Title: Ect3 – Beta-galactosidase, Drosophila melanogaster

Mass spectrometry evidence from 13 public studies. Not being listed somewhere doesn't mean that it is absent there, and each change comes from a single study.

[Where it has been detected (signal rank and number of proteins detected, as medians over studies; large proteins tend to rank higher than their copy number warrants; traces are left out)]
- flight muscle; #780 of 2200 (1 study)
- testis; #1500 of 5700 (1 study)
- midgut; #850 of 1400 (3 studies, 770 to 1300)
- head; #1800 of 5300 (3 studies, 1500 to 3000)
- larva; #2300 of 5100 (2 studies, 1300 to 3300)
- prepupa; #2900 of 6900 (1 study)
- whole body; #2500 of 4900 (2 studies, 2000 to 2900)

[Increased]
- indirect flight muscles of adult Drosophila melanogaster; salm knockdown vs wild type: 2.9× (n=2)

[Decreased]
- dissected guts of adult male Drosophila melanogaster; P. entomophila infection (16 h) vs uninfected: 1.9× (n=5)
- whole third instar Drosophila melanogaster larvae; heterozygous atg2 mutation vs mtDNA mutator alone: 1.8× (n=4)

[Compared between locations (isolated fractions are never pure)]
- Drosophila melanogaster; jump muscle vs flight muscle: 1.9× higher (n=2)